== ZMO1441 – FAD dependent oxidoreductase, Zymomonas mobilis ==

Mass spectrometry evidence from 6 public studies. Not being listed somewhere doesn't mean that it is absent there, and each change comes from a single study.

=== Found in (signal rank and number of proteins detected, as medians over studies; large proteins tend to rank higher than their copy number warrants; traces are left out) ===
• cultured cells: rank 530 of 1500 (6 studies, 460 to 690)

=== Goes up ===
• Zymomonas mobilis ZM4 cells grown in rich medium with glucose | aerobic vs anaerobic growth, rich medium, stationary phase | 2-fold (n=3)
• Zymomonas mobilis ZM4 cells grown in minimal medium with glucose vs Zymomonas mobilis ZM4 cells grown in rich medium with glucose | minimal vs rich medium, anaerobic, growth phase | 1.9-fold (n=3)
• Zymomonas mobilis ZM4 cells grown in minimal medium with glucose vs Zymomonas mobilis ZM4 cells grown in rich medium with glucose | minimal vs rich medium, anaerobic, stationary phase | 2-fold (n=3)

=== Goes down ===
• cell pellets of Zymomonas mobilis ZM4 expressing Caulobacter crescentus glycosyl hydrolase GH3 | cellobiose-adapted growth vs glucose growth | 1.8-fold (n=3)
• extracellular fraction (culture supernatant) of Zymomonas mobilis ZM4 expressing Caulobacter crescentus glycosyl hydrolase GH3 | cellobiose-adapted growth vs glucose growth | 1.8-fold (n=3)